# Positive-mode lipids in cortex of female control mice from a microglial DGAT deletion study

Adult female mice without the human tau transgene were gavaged with corn oil, the vehicle for the tamoxifen used elsewhere in the study to delete DGAT1 and DGAT2 from microglia, and their cortex was analysed. DGAT enzymes make triglycerides, the main cargo of lipid droplets. A targeted lipid panel was run in positive ion mode.

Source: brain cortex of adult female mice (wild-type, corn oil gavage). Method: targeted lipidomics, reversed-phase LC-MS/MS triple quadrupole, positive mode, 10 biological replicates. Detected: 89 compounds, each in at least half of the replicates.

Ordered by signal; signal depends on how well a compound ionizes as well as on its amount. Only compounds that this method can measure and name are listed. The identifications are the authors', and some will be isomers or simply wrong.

| Rank | Molecule |
| --- | --- |
| 1 | PC 34:1 |
| 2 | PC 38:6 |
| 3 | PC 36:1 |
| 4 | PC 36:4 |
| 5 | PC 40:6 |
| 6 | PC 36:2 |
| 7 | SM 18:1;O2/18:0 |
| 8 | PC 38:4 |
| 9 | SM 18:1;O2/24:1 |
| 10 | LPC 16:0 |
| 11 | LPC 18:1 |
| 12 | PE 40:6 |
| 13 | PE 38:6 |
| 14 | PE 38:4 |
| 15 | PC 40:5 |
| 16 | PE 36:2 |
| 17 | HexCer 18:1;O2/24:1 |
| 18 | PE 36:1 |
| 19 | PE 38:5 |
| 20 | LPC 18:0 |
| 21 | SM 18:1;O2/16:0 |
| 22 | PE 40:7 |
| 23 | PE 36:4 |
| 24 | PE 40:4 |
| 25 | LPC 20:4 |
| 26 | PE 34:1 |
| 27 | DG 18:0_20:4 |
| 28 | LPC 22:6 |
| 29 | Cer 18:1;O2/18:0 |
| 30 | LPC 16:1 |
| 31 | SM 18:1;O2/24:0 |
| 32 | PC O-16:0/2:0 |
| 33 | DG 16:0_20:4 |
| 34 | HexCer 18:1;O2/18:0 |
| 35 | HexCer 18:1;O2/22:0 |
| 36 | DG 16:0_18:1 |
| 37 | HexCer 18:1;O2/24:0 |
| 38 | Cholesterol |
| 39 | MG 18:0 |
| 40 | DG 18:1_18:1 |
| 41 | Cer 18:1;O2/24:1 |
| 42 | DG 18:1_20:4 |
| 43 | DG 18:0_18:1 |
| 44 | PC 16:0/9:0;CHO |
| 45 | DG 18:0_22:6 |
| 46 | PC O-18:0/2:0 |
| 47 | MG 16:0 |
| 48 | CE 22:6 |
| 49 | TG 22:6_36:2 |
| 50 | CE 20:4 |
| 51 | S1P |
| 52 | TG 18:1_34:2 |
| 53 | HexCer 18:1;O2/16:0 |
| 54 | TG 20:4_36:2 |
| 55 | LPC 24:0 |
| 56 | Coenzyme Q10 |
| 57 | TG 20:4_34:2 |
| 58 | TG 20:4_32:1 |
| 59 | TG 20:4_36:3 |
| 60 | TG 18:1_34:3 |
| 61 | LPC 24:1 |
| 62 | Cer 18:1;O2/24:0 |
| 63 | LPC O-16:0 |
| 64 | MG 18:1 |
| 65 | MG 20:4 |
| 66 | Cer 18:1;O2/16:0 |
| 67 | CE 18:1 |
| 68 | LacCer 18:1;O2/18:0 |
| 69 | TG 18:0_36:2 |
| 70 | Sphingosine |
| 71 | Sphinganine 1-phosphate |
| 72 | CE 20:5 |
| 73 | TG 20:4_36:0 |
| 74 | N-Oleoylethanolamine |
| 75 | TG 20:4_34:3 |
| 76 | CE 18:2 |
| 77 | 7-Ketocholesterol |
| 78 | Palmitoylethanolamide |
| 79 | LacCer 18:1;O2/24:1 |
| 80 | 24-Hydroxycholesterol |
| 81 | 4beta-Hydroxycholesterol |
| 82 | Sphinganine |
| 83 | TG 22:6_38:2 |
| 84 | LacCer 18:1;O2/16:0 |
| 85 | LPC 26:1 |
| 86 | CE 16:1 |
| 87 | TG 22:6_38:1 |
| 88 | LPC 26:0 |
| 89 | LacCer 18:1;O2/24:0 |

The leading species are glycerophosphocholines such as PC 34:1, PC 38:6 and PC 36:1, together with sphingomyelins and lysophosphatidylcholines. Cholesterol appears low largely because it ionizes poorly under these conditions. Neutral storage lipids, triglycerides and cholesteryl esters, are minor in this healthy cortex.